**Library-matched metabolites in Aspergillus christenseniae colonies grown on malt extract agar**

Aspergillus christenseniae strain IBT 22043 was grown on malt extract agar plates in the dark at 25 °C for 7 days. Plugs cut from a colony were extracted with an acidified isopropanol–ethyl acetate solvent and analysed by UHPLC-QTOF tandem mass spectrometry. Compounds were named by matching fragment spectra to public libraries. The species was screened as a possible producer of terreic acid, a small toxic quinone made from a polyketide precursor.

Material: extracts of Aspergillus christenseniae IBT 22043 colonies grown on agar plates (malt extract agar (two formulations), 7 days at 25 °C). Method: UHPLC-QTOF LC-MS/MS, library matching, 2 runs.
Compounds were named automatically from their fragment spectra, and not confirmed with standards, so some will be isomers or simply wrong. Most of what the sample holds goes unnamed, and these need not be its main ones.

Nicotinamide | found in 2 of 2 runs
Adenine | found in 1 of 2 runs
cyclo(Tyr-Pro) | found in 1 of 2 runs
N6-Succinyladenosine | found in 1 of 2 runs
Nicotinic acid | found in 1 of 2 runs
pyroGlu-Pro | found in 1 of 2 runs

The matches are mostly common primary metabolites: the vitamin B3 forms nicotinamide and nicotinic acid, adenine and N6-succinyladenosine, and small cyclic or pyroglutamyl dipeptides. The plugs take up the agar under the colony, and malt extract and peptone also contain these compounds, so some may come from the medium rather than the fungus. Each run is a single colony extract, with no biological replicates. Terreic acid is not among these matches, which is no measure of production.